# Caspase-3 (Casp3) in Mus musculus (entries 1 to 193 of 386)

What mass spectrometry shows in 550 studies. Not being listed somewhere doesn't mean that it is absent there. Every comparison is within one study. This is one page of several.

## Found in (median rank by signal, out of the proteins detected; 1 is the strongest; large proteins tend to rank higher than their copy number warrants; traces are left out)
- preCFU-E bone marrow progenitors	rank 240 of 4400 (1 study)
- mast cells	rank 310 of 6600 (1 study)
- activated splenocytes	rank 280 of 5000 (1 study)
- primary neurons	rank 390 of 9200 (1 study)
- embryonic cerebral cortex	rank 370 of 6200 (2 studies, 270 to 480)
- retinal progenitor cells	rank 350 of 4700 (1 study)
- neuroblastoma tumor	rank 490 of 8200 (2 studies, 340 to 640)
- Th2 cells	rank 510 of 7200 (2 studies, 370 to 650)
- Hepa 1-6 cells	rank 470 of 6100 (2 studies, 370 to 580)
- lymph node T cells	rank 510 of 7000 (1 study)
- cortical neurons (Mus musculus with West Nile virus)	rank 460 of 4800 (1 study)
- cortical neurons	rank 470 of 4900 (9 studies, middle half 420 to 700)
- inhibitory forebrain neurons	rank 410 of 3800 (1 study)
- C2C12 cells	rank 530 of 6100 (2 studies, 510 to 550)
- lung tumor-derived cells	rank 310 of 1800 (1 study)
- blood basophils	rank 450 of 3700 (1 study)
- podocytes	rank 640 of 7400 (1 study)
- peritoneal mast cells	rank 510 of 4700 (1 study)
- hepatoma cells	rank 700 of 8600 (1 study)
- neocortex	rank 540 of 5100 (1 study)
- posterior presomitic mesoderm	rank 660 of 7400 (1 study)
- preMegE bone marrow progenitors	rank 500 of 4200 (1 study)
- thymus	rank 700 of 7800 (3 studies, 490 to 1100)
- small intestine	rank 570 of 5200 (3 studies, 200 to 980)
- Ba/F3 cells	rank 570 of 4900 (3 studies, 460 to 1000)
- jejunum	rank 630 of 5400 (3 studies, 98 to 1600)
- natural killer cells	rank 590 of 4600 (2 studies, 300 to 890)
- somites	rank 760 of 7500 (1 study)
- cytotoxic T cells	rank 720 of 6600 (5 studies, 590 to 960)
- anterior presomitic mesoderm	rank 780 of 7500 (1 study)
- KPK cells	rank 550 of 3700 (1 study)
- ML-1 cells	rank 760 of 7000 (1 study)
- Hoxb8 progenitor cells	rank 630 of 4800 (1 study)
- blood progenitor cells	rank 840 of 8300 (1 study)
- lineage-negative bone marrow cells	rank 600 of 4000 (1 study)
- cortical projection neurons	rank 360 of 1400 (1 study)
- AML12 cells	rank 620 of 4100 (3 studies, 570 to 840)
- small cell lung cancer cells	rank 740 of 5700 (1 study)
- iKras PDAC cells	rank 700 of 5100 (1 study)
- γδT17 cells	rank 780 of 6100 (1 study)
- Hoxb8-FL cells	rank 510 of 2600 (1 study)
- CD8+ T cells	rank 810 of 6500 (15 studies, middle half 540 to 1800)
- spinal cord macrophages	rank 930 of 8400 (1 study)
- CD4+ T cells	rank 870 of 7100 (7 studies, 560 to 4200)
- embryo head	rank 900 of 7400 (1 study)
- tenocytes	rank 840 of 6200 (1 study)
- cortical cultures (Mus musculus with Human alphaherpesvirus 1)	rank 690 of 4100 (1 study)
- LLC cells	rank 790 of 5500 (1 study)
- pancreatic cancer organoids	rank 780 of 5100 (1 study)
- MEF cells	rank 790 of 5100 (1 study)
- blood myeloid cells	rank 880 of 6000 (1 study)
- cortical cultures	rank 750 of 4200 (1 study)
- BMA3.1A7 cells	rank 870 of 5500 (1 study)
- synovial fluid cells	rank 660 of 3100 (1 study)
- induced regulatory T cells	rank 720 of 3800 (1 study)
- leukemia stem cells	rank 920 of 6100 (2 studies, 520 to 1300)
- BV-2 cells	rank 950 of 6100 (4 studies, 740 to 1300)
- J774A.1 cells	rank 940 of 5900 (1 study)
- bone marrow	rank 830 of 4400 (4 studies, 560 to 1300)
- splenic red pulp macrophages	rank 990 of 6400 (1 study)
- large intestine	rank 1100 of 7300 (1 study)
- pre-B cells	rank 690 of 3000 (2 studies)
- neural progenitor cells	rank 610 of 2400 (3 studies, 450 to 650)
- tail tendon	rank 620 of 2300 (1 study)
- GT1-7 cells	rank 790 of 3700 (1 study)
- MIN6 cells	rank 980 of 5600 (2 studies, 320 to 1600)
- MH22a cells	rank 1000 of 6300 (1 study)
- T-cell blasts	rank 840 of 4100 (1 study)
- head	rank 1000 of 5800 (1 study)
- reticulocytes	rank 590 of 2000 (1 study)
- Hoxb8-derived neutrophils	rank 830 of 3900 (1 study)
- cultured hippocampal neurons	rank 880 of 4400 (1 study)
- pluripotent stem cells	rank 1100 of 7000 (1 study)
- fetal liver HSPCs	rank 820 of 3800 (1 study)
- MPC3 cells	rank 670 of 2500 (1 study)
- LSK hematopoietic stem and progenitor cells	rank 520 of 1500 (1 study)
- B16 cells	rank 1000 of 5600 (1 study)
- neural stem cells	rank 800 of 3600 (4 studies, 500 to 1800)
- lung neutrophils	rank 850 of 4000 (2 studies, 720 to 990)
- bEnd.3 cells	rank 990 of 5300 (2 studies, 880 to 1100)
- immortalized macrophages	rank 970 of 4900 (1 study)
- bone marrow pro/pre-B cells	rank 900 of 4200 (1 study)
- pelvis	rank 1100 of 6100 (1 study)
- C2C12 myoblasts	rank 590 of 1700 (1 study)
- activated T cells	rank 680 of 2300 (1 study)
- CLU177 cells	rank 920 of 4100 (1 study)
- bone marrow neutrophils	rank 920 of 4000 (3 studies, 820 to 1200)
- RIL-175 cells	rank 640 of 1900 (1 study)
- intestine	rank 1100 of 6000 (4 studies, 480 to 1500)
- forearm bone	rank 1200 of 6400 (1 study)
- intestinal crypts	rank 960 of 4100 (1 study)
- hippocampal neurons	rank 1300 of 7300 (2 studies, 950 to 1600)
- spleen	rank 1200 of 6300 (12 studies, middle half 570 to 1500)
- lung fibroblasts	rank 1300 of 7100 (1 study)
- RAW264.7 cells	rank 1100 of 5300 (3 studies, 870 to 2200)
- femur	rank 1300 of 6200 (1 study)
- LM3 cells	rank 1200 of 5800 (1 study)
- Th17 cells	rank 1100 of 4600 (2 studies, 1000 to 1200)
- cortico-hippocampal neurons	rank 1000 of 3800 (1 study)
- colon (Mus musculus with Citrobacter rodentium)	rank 1100 of 4700 (1 study)
- calvaria	rank 1100 of 4600 (1 study)
- Neuro-2a cells	rank 1200 of 5200 (4 studies, 720 to 1800)
- cardiac endothelial cells	rank 780 of 2100 (1 study)
- cultured microglia	rank 1400 of 7000 (1 study)
- MutuDC cells	rank 1400 of 6400 (1 study)
- muscle satellite cells	rank 880 of 2700 (1 study)
- embryonic stem cells	rank 1200 of 5000 (25 studies, middle half 870 to 1600)
- skin	rank 1300 of 5500 (2 studies, 1200 to 1400)
- abscess interface (Mus musculus with Staphylococcus aureus)	rank 810 of 2200 (1 study)
- cecum	rank 1200 of 4200 (1 study)
- hematopoietic progenitor cells	rank 1400 of 6600 (1 study)
- bone marrow inflammatory monocytes	rank 1500 of 6700 (1 study)
- stomach	rank 1600 of 7700 (3 studies, 1600 to 2600)
- embryonic fibroblasts	rank 1300 of 5300 (24 studies, middle half 930 to 1800)
- embryo	rank 1400 of 5700 (1 study)
- RAW264.7 cells (Mus musculus with Streptococcus suis)	rank 970 of 2800 (1 study)
- mIMCD-3 cells	rank 1300 of 5100 (2 studies, 950 to 1700)
- monocytic MDSCs	rank 800 of 1900 (1 study)
- NIH-3T3 cells	rank 1200 of 4300 (9 studies, middle half 930 to 1300)
- skin fibroblasts	rank 1400 of 5400 (1 study)
- spinal cord neural stem cells	rank 1400 of 5400 (1 study)
- colon	rank 1100 of 3400 (11 studies, middle half 930 to 1700)
- T cells	rank 1600 of 6100 (3 studies, 390 to 1900)
- CGR8 cells	rank 1600 of 6000 (1 study)
- immortalized bone marrow-derived macrophages	rank 1400 of 4800 (4 studies, 1100 to 1900)
- NSC-34 cells	rank 1600 of 6300 (1 study)
- gonadal adipose tissue	rank 1700 of 6400 (1 study)
- ovary	rank 1700 of 6900 (2 studies, 1300 to 2100)
- primary myoblasts	rank 1500 of 5000 (2 studies, 1300 to 1700)
- peritoneal macrophages	rank 1700 of 6800 (1 study)
- Pfa1 cells	rank 1300 of 4100 (1 study)
- colon epithelial cells	rank 1600 of 5800 (4 studies, 510 to 3100)
- cortical thymic epithelial cells	rank 1200 of 2900 (1 study)
- bone marrow monocytes	rank 1400 of 4100 (1 study)
- C2C12 myotubes	rank 1300 of 3700 (4 studies, 680 to 3200)
- pancreatic epithelial cells	rank 1600 of 5400 (1 study)
- cardiac outflow tract	rank 1700 of 6200 (1 study)
- pancreatic cancer cells	rank 1900 of 7100 (1 study)
- bone marrow-derived macrophages	rank 1700 of 6200 (8 studies, middle half 1400 to 2400)
- macrophages	rank 1700 of 5500 (2 studies, 1500 to 1800)
- skeletal muscle	rank 1900 of 6500 (3 studies, 1300 to 2400)
- back skin	rank 1400 of 3600 (1 study)
- lung tumor	rank 1600 of 5000 (2 studies, 1200 to 2100)
- Hoxb8-derived macrophages	rank 1700 of 5100 (2 studies, 1200 to 2100)
- microglia	rank 1800 of 6000 (9 studies, middle half 1200 to 2200)
- visceral adipose tissue	rank 2200 of 8700 (1 study)
- intestinal organoids	rank 1600 of 4600 (3 studies, 1400 to 1800)
- IMG microglial cells	rank 2100 of 7700 (2 studies, 2000 to 2200)
- cerebral cortex	rank 2000 of 6900 (6 studies, 590 to 4800)
- fibroblasts	rank 1900 of 6400 (2 studies, 1300 to 2500)
- preosteoclasts	rank 1800 of 5600 (1 study)
- peritoneal exudate cells	rank 1600 of 4700 (1 study)
- kidney abscess (Mus musculus with Staphylococcus aureus)	rank 1100 of 2100 (1 study)
- mammary tumor cells	rank 1300 of 2800 (2 studies, 810 to 1800)
- muscle stem cells	rank 1900 of 5900 (2 studies, 650 to 3100)
- cancer-associated fibroblasts	rank 1800 of 5500 (1 study)
- marginal zone B cells	rank 1700 of 4900 (1 study)
- lens	rank 1400 of 3200 (1 study)
- splenic marginal zone B cells	rank 1700 of 4900 (1 study)
- paw skin	rank 2100 of 6900 (2 studies, 1800 to 2300)
- intestinal epithelial cells	rank 2100 of 7300 (1 study)
- B16-F10 cells	rank 2200 of 7400 (1 study)
- sciatic nerve	rank 2000 of 6400 (5 studies, 2000 to 3600)
- gastruloids	rank 1800 of 5000 (1 study)
- small intestine epithelium	rank 1700 of 4200 (2 studies, 1400 to 1900)
- liver	rank 1800 of 5200 (72 studies, middle half 1500 to 2100)
- AML cells	rank 1900 of 5600 (1 study)
- spleen T cells	rank 1500 of 3300 (1 study)
- bone marrow-derived dendritic cells	rank 1400 of 2900 (2 studies, 1300 to 1500)
- proximal colon	rank 2000 of 5900 (1 study)
- calvarial osteoblasts	rank 1800 of 4800 (1 study)
- cortical astrocytes	rank 2100 of 6500 (1 study)
- reprogrammed hepatocytes	rank 1600 of 3800 (1 study)
- lung	rank 2100 of 6000 (16 studies, middle half 1800 to 2800)
- Paneth cells	rank 1800 of 4600 (1 study)
- B cells	rank 2200 of 6800 (2 studies, 1400 to 2900)
- E0771 cells	rank 2100 of 6000 (1 study)
- kidney glomerulus	rank 2500 of 8800 (1 study)
- olfactory bulb	rank 1600 of 3600 (3 studies, 860 to 3700)
- activated CD4+ T cells	rank 1800 of 4600 (2 studies, 1600 to 2000)
- glomeruli	rank 2700 of 9700 (1 study)
- Paneth cells (Mus musculus with Salmonella enterica)	rank 1900 of 4600 (1 study)
- KP-1 cells	rank 1700 of 3600 (1 study)
- cortical GFP-negative cells	rank 1800 of 3900 (2 studies, 1400 to 2100)
- saliva	rank 1500 of 2700 (1 study)
- Pfa1 embryonic fibroblasts	rank 1200 of 1900 (1 study)
- 3T3-L1 adipocytes	rank 1600 of 3000 (1 study)
- distal colon	rank 2200 of 6000 (1 study)
- activated B cells	rank 2500 of 7800 (2 studies, 2500 to 2600)
- subcutaneous adipose tissue	rank 2300 of 6200 (2 studies, 2200 to 2400)
- kidney	rank 2200 of 5800 (19 studies, middle half 1700 to 3000)
- granulosa cells	rank 1700 of 3200 (1 study)
- bone marrow-derived dendritic cells (Mus musculus with Murine coronavirus)	rank 1500 of 2600 (1 study)